## Stool metabolites in healthy men with and without oral metformin

Healthy adult men took oral metformin, 1000 mg twice daily, and their stool was compared with stool taken without the drug, using gas chromatography–time-of-flight mass spectrometry. Metformin is a biguanide that lowers blood glucose mainly by reducing glucose output from the liver. It also acts strongly in the gut, where it reaches high concentrations and reshapes the microbiota, and this may contribute to its glucose-lowering effect.

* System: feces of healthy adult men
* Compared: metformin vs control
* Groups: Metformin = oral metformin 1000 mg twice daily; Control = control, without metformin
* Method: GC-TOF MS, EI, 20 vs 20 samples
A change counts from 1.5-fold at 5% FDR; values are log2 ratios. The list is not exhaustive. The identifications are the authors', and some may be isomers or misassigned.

Of 10 compounds tested, none was higher and 6 lower in “Metformin” than in “Control”.

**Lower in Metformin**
4-(Dimethylamino)butanoic acid: -1.4; Palmitoleic acid: -1.3; Pipecolic acid: -1.2; Fructose: -0.9; Glucose: -0.7; Glycolic acid: -0.7.

The sugars glucose and fructose are lower in stool during metformin treatment. So are pipecolic acid, a lysine breakdown product partly made by gut bacteria, and palmitoleic acid. Only a small panel of ten metabolites was reported, so these changes are a narrow view of the stool metabolome.